Neuroglobin (Ngb) in Mus musculus

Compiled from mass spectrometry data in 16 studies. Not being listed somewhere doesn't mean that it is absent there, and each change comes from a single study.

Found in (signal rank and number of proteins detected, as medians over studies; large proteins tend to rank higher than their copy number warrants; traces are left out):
- frontal cortex  #330 of 4200 (1 study)
- hypothalamus  #1800 of 6300 (5 studies, 820 to 3100)
- stomach  #3100 of 8000 (2 studies, 3000 to 3200)
- brain  #4700 of 7500 (5 studies, 3000 to 6300)
- cerebral cortex  #4600 of 7000 (1 study)
- glomeruli  #5900 of 9700 (1 study)

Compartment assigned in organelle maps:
- plasma membrane (UniProt gives cytoplasm and cytosol)  liver